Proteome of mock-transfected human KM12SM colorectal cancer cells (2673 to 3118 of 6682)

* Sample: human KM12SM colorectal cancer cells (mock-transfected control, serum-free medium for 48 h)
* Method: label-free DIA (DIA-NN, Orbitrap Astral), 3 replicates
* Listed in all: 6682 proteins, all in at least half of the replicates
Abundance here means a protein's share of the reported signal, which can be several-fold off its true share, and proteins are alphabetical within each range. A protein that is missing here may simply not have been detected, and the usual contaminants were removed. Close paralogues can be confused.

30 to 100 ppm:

| Gene name | Accession |
| --- | --- |
| ABHD14B | Q96IU4 |
| ACACA | Q13085 |
| ACP2 | P11117 |
| ACYP2 | P14621 |
| ADAM10 | O14672 |
| AFG2A | Q8NB90 |
| AHCTF1 | Q8WYP5 |
| AKAP8 | O43823 |
| ALDH5A1 | P51649 |
| ANAPC7 | Q9UJX3 |
| ANKLE2 | Q86XL3 |
| ANKRD22 | Q5VYY1 |
| AP1G2 | O75843 |
| AP1S1 | P61966 |
| APAF1 | O14727 |
| APOOL | Q6UXV4 |
| AQR | O60306 |
| ARFGAP1 | Q8N6T3 |
| ARFGAP2 | Q8N6H7 |
| ARFGEF1 | Q9Y6D6 |
| ARHGAP12 | Q8IWW6 |
| ARHGAP26 | Q9UNA1 |
| ARHGAP45 | Q92619 |
| ARID1A | O14497 |
| ARID3B | Q8IVW6 |
| ARL8A | Q96BM9 |
| ARMC6 | Q6NXE6 |
| ATG12 | O94817 |
| ATG3 | Q9NT62 |
| ATG4B | Q9Y4P1 |
| ATG5 | Q9H1Y0 |
| ATL3 | Q6DD88 |
| ATP6AP2 | O75787 |
| ATP6V0A2 | Q9Y487 |
| AUH | Q13825 |
| AZGP1 | P25311 |
| B2M | P61769 |
| BCAP29 | Q9UHQ4 |
| BMS1 | Q14692 |
| C4A/C4B | P0C0L4 |
| C8orf33 | Q9H7E9 |
| C8orf82 | Q6P1X6 |
| CA13 | Q8N1Q1 |
| CARNMT1 | Q8N4J0 |
| CAV1 | Q03135 |
| CBX8 | Q9HC52 |
| CCDC180 | Q9P1Z9 |
| CCDC86 | Q9H6F5 |
| CCZ1B/CCZ1 | P86790 |
| CD2BP2 | O95400 |
| CD59 | P13987 |
| CDC123 | O75794 |
| CDCP1 | Q9H5V8 |
| CDR2 | Q01850 |
| CEMIP | Q8WUJ3 |
| CENPH | Q9H3R5 |
| CEP170 | Q5SW79 |
| CEP97 | Q8IW35 |
| CERS6 | Q6ZMG9 |
| CERT1 | Q9Y5P4 |
| CHAMP1 | Q96JM3 |
| CHD1L | Q86WJ1 |
| CHMP4A | Q9BY43 |
| CIAO2A | Q9H5X1 |
| CLIP2 | Q9UDT6 |
| CNOT8 | Q9UFF9 |
| CNPY3 | Q9BT09 |
| COG1 | Q8WTW3 |
| COG6 | Q9Y2V7 |
| COG7 | P83436 |
| COIL | P38432 |
| COMT | P21964 |
| COX7A2L | O14548 |
| CRACD | Q6ZU35 |
| CUL4A | Q13619 |
| CUTC | Q9NTM9 |
| CYB5B | O43169 |
| CYB5R2 | Q6BCY4 |
| CYBC1 | Q9BQA9 |
| CYTH2 | Q99418 |
| D2HGDH | Q8N465 |
| DAG1 | Q14118 |
| DCP1A | Q9NPI6 |
| DCUN1D5 | Q9BTE7 |
| DDX41 | Q9UJV9 |
| DDX52 | Q9Y2R4 |
| DECR2 | Q9NUI1 |
| DENND10 | Q8TCE6 |
| DENND2D | Q9H6A0 |
| DHCR24 | Q15392 |
| DHX16 | O60231 |
| DHX38 | Q92620 |
| DNAAF10 | Q96MX6 |
| DNAJC17 | Q9NVM6 |
| DOCK7 | Q96N67 |
| DPAGT1 | Q9H3H5 |
| DPF2 | Q92785 |
| DPH2 | Q9BQC3 |
| DUS2 | Q9NX74 |
| EED | O75530 |
| EEPD1 | Q7L9B9 |
| EGLN1 | Q9GZT9 |
| EHBP1 | Q8NDI1 |
| EIF2B3 | Q9NR50 |
| ELP3 | Q9H9T3 |
| EMC1 | Q8N766 |
| ENY2 | Q9NPA8 |
| EPB41 | P11171 |
| EPHB4 | P54760 |
| EPS15L1 | Q9UBC2 |
| ERAP2 | Q6P179 |
| ERBIN | Q96RT1 |
| ERCC5 | P28715 |
| ERGIC2 | Q96RQ1 |
| ESRP2 | Q9H6T0 |
| ETFDH | Q16134 |
| EXOC3 | O60645 |
| EXOC4 | Q96A65 |
| EXOC8 | Q8IYI6 |
| FAM133B | Q5BKY9 |
| FAM20B | O75063 |
| FAM210A | Q96ND0 |
| FAM83D | Q9H4H8 |
| FANCI | Q9NVI1 |
| FASTKD2 | Q9NYY8 |
| FBXL18 | Q96ME1 |
| FBXO22 | Q8NEZ5 |
| FIBP | O43427 |
| FKBP15 | Q5T1M5 |
| FLOT2 | Q14254 |
| FTH1 | P02794 |
| GALM | Q96C23 |
| GALNT4 | Q8N4A0 |
| GCNT3 | O95395 |
| GGA1 | Q9UJY5 |
| GIPC2 | Q8TF65 |
| GMFB | P60983 |
| GMPPA | Q96IJ6 |
| GNG12 | Q9UBI6 |
| GNPDA2 | Q8TDQ7 |
| GOLGA4 | Q13439 |
| GPATCH8 | Q9UKJ3 |
| GPX1 | P07203 |
| GPX8 | Q8TED1 |
| GRB7 | Q14451 |
| GRIPAP1 | Q4V328 |
| GRPEL2 | Q8TAA5 |
| GTF3C2 | Q8WUA4 |
| GTF3C3 | Q9Y5Q9 |
| GTF3C4 | Q9UKN8 |
| GUK1 | Q16774 |
| HAT1 | O14929 |
| HAX1 | O00165 |
| HDGFL2 | Q7Z4V5 |
| HEBP1 | Q9NRV9 |
| HERC4 | Q5GLZ8 |
| HGH1 | Q9BTY7 |
| HIF1AN | Q9NWT6 |
| HLCS | P50747 |
| HSD17B2 | P37059 |
| HSDL1 | Q3SXM5 |
| HSF1 | Q00613 |
| IBA57 | Q5T440 |
| IFI35 | P80217 |
| IGF1R | P08069 |
| ILVBL | A1L0T0 |
| IMP3 | Q9NV31 |
| INTS13 | Q9NVM9 |
| INTS3 | Q68E01 |
| IRS2 | Q9Y4H2 |
| ITCH | Q96J02 |
| ITGAV | P06756 |
| ITM2C | Q9NQX7 |
| ITPRID2 | P28290 |
| JMJD6 | Q6NYC1 |
| KATNA1 | O75449 |
| KCTD9 | Q7L273 |
| KIAA1671 | Q9BY89 |
| KIF1B | O60333 |
| KIF22 | Q14807 |
| KIF5A | Q12840 |
| L1RE1 | Q9UN81 |
| LCK | P06239 |
| LCLAT1 | Q6UWP7 |
| LEO1 | Q8WVC0 |
| LHPP | Q9H008 |
| LIMS1 | P48059 |
| LNPK | Q9C0E8 |
| LPCAT1 | Q8NF37 |
| LPCAT4 | Q643R3 |
| LRPAP1 | P30533 |
| LRRFIP2 | Q9Y608 |
| LSS | P48449 |
| LUM | P51884 |
| LXN | Q9BS40 |
| LYPLA2 | O95372 |
| LYRM7 | Q5U5X0 |
| LZTFL1 | Q9NQ48 |
| MAN2A1 | Q16706 |
| MAOA | P21397 |
| MAX | P61244 |
| MCRS1 | Q96EZ8 |
| MECR | Q9BV79 |
| MFF | Q9GZY8 |
| MGAM2 | Q2M2H8 |
| MGME1 | Q9BQP7 |
| MIA2 | Q96PC5 |
| MICAL2 | O94851 |
| MICU1 | Q9BPX6 |
| MORF4L2 | Q15014 |
| MPG | P29372 |
| MPST | P25325 |
| MRPL28 | Q13084 |
| MRPL38 | Q96DV4 |
| MRPL54 | Q6P161 |
| MRPS14 | O60783 |
| MRPS9 | P82933 |
| MTHFS | P49914 |
| MTIF2 | P46199 |
| MUTYH | Q9UIF7 |
| MYCBP2 | O75592 |
| NAA35 | Q5VZE5 |
| NACC1 | Q96RE7 |
| NAXD | Q8IW45 |
| NBEAL2 | Q6ZNJ1 |
| NCAPD3 | P42695 |
| NCAPH | Q15003 |
| NCBP2AS2 | Q69YL0 |
| NDUFA5 | Q16718 |
| NDUFA7 | O95182 |
| NDUFAF7 | Q7L592 |
| NDUFB6 | O95139 |
| NECAP2 | Q9NVZ3 |
| NEMF | O60524 |
| NEO1 | Q92859 |
| NGDN | Q8NEJ9 |
| NHSL3 | Q9P206 |
| NIPSNAP3A | Q9UFN0 |
| NKRF | O15226 |
| NMD3 | Q96D46 |
| NME3 | Q13232 |
| NMRAL1 | Q9HBL8 |
| NOL7 | Q9UMY1 |
| NOL9 | Q5SY16 |
| NOP53 | Q9NZM5 |
| NOSIP | Q9Y314 |
| NSA2 | O95478 |
| NSMCE3 | Q96MG7 |
| NT5E | P21589 |
| NTMT1 | Q9BV86 |
| NUCB2 | P80303 |
| NUP153 | P49790 |
| NUP50 | Q9UKX7 |
| NUP58 | Q9BVL2 |
| NUP62 | P37198 |
| NXN | Q6DKJ4 |
| OCLN | Q16625 |
| ODR4 | Q5SWX8 |
| OGT | O15294 |
| ORC2 | Q13416 |
| OSBPL10 | Q9BXB5 |
| OSBPL9 | Q96SU4 |
| OTUD6B | Q8N6M0 |
| OTULINL | Q9NUU6 |
| OXSM | Q9NWU1 |
| PAF1 | Q8N7H5 |
| PARL | Q9H300 |
| PAWR | Q96IZ0 |
| PBRM1 | Q86U86 |
| PCNP | Q8WW12 |
| PDCD6 | O75340 |
| PDE8B | O95263 |
| PDK3 | Q15120 |
| PDXP | Q96GD0 |
| PEX11B | O96011 |
| PEX14 | O75381 |
| PGM2L1 | Q6PCE3 |
| PHAX | Q9H814 |
| PHKB | Q93100 |
| PIGK | Q92643 |
| PIMREG | Q9BSJ6 |
| PIP4K2A | P48426 |
| PIP4K2C | Q8TBX8 |
| PLEKHA5 | Q9HAU0 |
| PLGRKT | Q9HBL7 |
| PNKP | Q96T60 |
| PNPLA6 | Q8IY17 |
| POLA2 | Q14181 |
| POLDIP3 | Q9BY77 |
| POLR3A | O14802 |
| POLR3B | Q9NW08 |
| POP4 | O95707 |
| PPFIA1 | Q13136 |
| PPM1B | O75688 |
| PPP6R3 | Q5H9R7 |
| PRKACA | P17612 |
| PRKAR1A | P10644 |
| PRKCI | P41743 |
| PROM1 | O43490 |
| PRPF38A | Q8NAV1 |
| PRSS2 | P07478 |
| PTMS | P20962 |
| PTTG1IP | P53801 |
| PXMP2 | Q9NR77 |
| QRICH1 | Q2TAL8 |
| QRSL1 | Q9H0R6 |
| RABGAP1 | Q9Y3P9 |
| RACGAP1 | Q9H0H5 |
| RAD21 | O60216 |
| RAD23B | P54727 |
| RAD50 | Q92878 |
| RARS2 | Q5T160 |
| RBBP9 | O75884 |
| RBM12B | Q8IXT5 |
| RBM22 | Q9NW64 |
| RBM34 | P42696 |
| RBM7 | Q9Y580 |
| RBMX2 | Q9Y388 |
| RFC1 | P35251 |
| RHPN2 | Q8IUC4 |
| RNF2 | Q99496 |
| RNF20 | Q5VTR2 |
| ROCK1 | Q13464 |
| ROCK2 | O75116 |
| RPS19BP1 | Q86WX3 |
| RPUSD2 | Q8IZ73 |
| RRP15 | Q9Y3B9 |
| RTCA | O00442 |
| RWDD1 | Q9H446 |
| SCAF11 | Q99590 |
| SDAD1 | Q9NVU7 |
| SEL1L | Q9UBV2 |
| SELENBP1 | Q13228 |
| SEMA4C | Q9C0C4 |
| SENP3 | Q9H4L4 |
| SEPHS2 | Q99611 |
| SHOC2 | Q9UQ13 |
| SKP1 | P63208 |
| SKP2 | Q13309 |
| SLC25A19 | Q9HC21 |
| SLC30A9 | Q6PML9 |
| SLC38A2 | Q96QD8 |
| SLC38A5 | Q8WUX1 |
| SLC7A6OS | Q96CW6 |
| SLTM | Q9NWH9 |
| SMARCA2 | P51531 |
| SMARCB1 | Q12824 |
| SMARCC1 | Q92922 |
| SMCHD1 | A6NHR9 |
| SNX27 | Q96L92 |
| SPAG1 | Q07617 |
| SPAG5 | Q96R06 |
| SPAG7 | O75391 |
| SPON1 | Q9HCB6 |
| SRA1 | Q9HD15 |
| SRP19 | P09132 |
| SRSF10 | O75494 |
| ST3GAL4 | Q11206 |
| STIM1 | Q13586 |
| SUGP1 | Q8IWZ8 |
| SYF2 | O95926 |
| SYK | P43405 |
| SYNE2 | Q8WXH0 |
| TACO1 | Q9BSH4 |
| TANC2 | Q9HCD6 |
| TAOK3 | Q9H2K8 |
| TBC1D1 | Q86TI0 |
| TBC1D9B | Q66K14 |
| TBCC | Q15814 |
| TEX10 | Q9NXF1 |
| THNSL1 | Q8IYQ7 |
| TIMM21 | Q9BVV7 |
| TM9SF1 | O15321 |
| TMEM167A | Q8TBQ9 |
| TMEM205 | Q6UW68 |
| TMEM238 | C9JI98 |
| TMEM9B | Q9NQ34 |
| TMX3 | Q96JJ7 |
| TNFSF9 | P41273 |
| TNKS | O95271 |
| TOE1 | Q96GM8 |
| TOLLIP | Q9H0E2 |
| TOMM20 | Q15388 |
| TOMM22 | Q9NS69 |
| TPD52L1 | Q16890 |
| TRAPPC12 | Q8WVT3 |
| TRAPPC13 | A5PLN9 |
| TRAPPC2L | Q9UL33 |
| TRAPPC4 | Q9Y296 |
| TRAPPC6B | Q86SZ2 |
| TRIM26 | Q12899 |
| TRIM32 | Q13049 |
| TRIM33 | Q9UPN9 |
| TSPAN13 | O95857 |
| TTC27 | Q6P3X3 |
| TTC39C | Q8N584 |
| TTC4 | O95801 |
| TTC5 | Q8N0Z6 |
| TTI2 | Q6NXR4 |
| TTN | Q8WZ42 |
| TUBGCP2 | Q9BSJ2 |
| TUBGCP3 | Q96CW5 |
| TXNL4A | P83876 |
| UBAP2 | Q5T6F2 |
| UBE2C | O00762 |
| UBE2O | Q9C0C9 |
| UBE3C | Q15386 |
| UBR5 | O95071 |
| UBXN7 | O94888 |
| UBXN8 | O00124 |
| ULBP2 | Q9BZM5 |
| UNC119B | A6NIH7 |
| USP15 | Q9Y4E8 |
| UTRN | P46939 |
| VAMP3 | Q15836 |
| VIL1 | P09327 |
| VKORC1L1 | Q8N0U8 |
| VPS13C | Q709C8 |
| VPS25 | Q9BRG1 |
| VPS33B | Q9H267 |
| WAPL | Q7Z5K2 |
| WASL | O00401 |
| WDR26 | Q9H7D7 |
| WDR36 | Q8NI36 |
| WDR44 | Q5JSH3 |
| WDR55 | Q9H6Y2 |
| WFS1 | O76024 |
| WIPI2 | Q9Y4P8 |
| WLS | Q5T9L3 |
| WNK1 | Q9H4A3 |
| WRNIP1 | Q96S55 |
| WTAP | Q15007 |
| XPC | Q01831 |
| XPOT | O43592 |
| YEATS4 | O95619 |
| YES1 | P07947 |
| YIF1A | O95070 |
| YIPF3 | Q9GZM5 |
| YJU2 | Q9BW85 |
| YY1 | P25490 |
| ZC3H11A | O75152 |
| ZCCHC8 | Q6NZY4 |
| ZFPL1 | O95159 |
| ZMAT2 | Q96NC0 |
| ZNF326 | Q5BKZ1 |
| ZNF525 | Q8N782 |